Homo sapiens NAALADL1 (Aminopeptidase NAALADL1) [Q9UQQ1]

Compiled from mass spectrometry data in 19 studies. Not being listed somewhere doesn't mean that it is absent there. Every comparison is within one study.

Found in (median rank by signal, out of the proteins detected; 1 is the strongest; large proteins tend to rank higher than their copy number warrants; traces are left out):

  feces (microbial community with Homo sapiens)	#76 of 180 (3 studies, 54 to 1700)
  stool	#120 of 370 (1 study)
  gut microbiome (microbial community with Homo sapiens)	#220 of 790 (1 study)
  feces	#200 of 610 (1 study)
  municipal wastewater influent (microbial community with Homo sapiens)	#790 of 9000 (1 study)
  ileal surface epithelium	#490 of 1100 (1 study)
  intestine	#770 of 2400 (2 studies, 560 to 980)
  jejunal mucosa	#1500 of 6400 (1 study)
  ileum	#1100 of 3500 (1 study)
  terminal ileum	#790 of 1500 (1 study)
  jejunal enterocytes	#2100 of 6200 (1 study)
  colon organoids	#2800 of 6800 (1 study)
  intestinal organoid monolayers (Homo sapiens with microbial community)	#3100 of 6300 (1 study)
  HepAD38 cells	#3000 of 4400 (1 study)

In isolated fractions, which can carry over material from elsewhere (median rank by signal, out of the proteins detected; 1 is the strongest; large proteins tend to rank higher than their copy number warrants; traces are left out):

  wastewater, soluble fraction (Homo sapiens with Sus scrofa with Gallus gallus with Bos taurus with Rattus norvegicus with Mus musculus)	#58 of 620 (1 study)
  amniotic fluid, extracellular vesicles	#580 of 3400 (1 study)

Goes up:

  human jejunal enteroids derived from adult stem cells; apical-out suspension culture vs Matrigel culture, both in differentiation medium for 6 days: 28x (n=4)

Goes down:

  human HepG2 cells; JMJD5 knockout vs wild type: 1.5x (n=3)
  ileal biopsies from patients with Crohn's disease; ulcer edge vs paired non-involved tissue: 1.9x (n=8)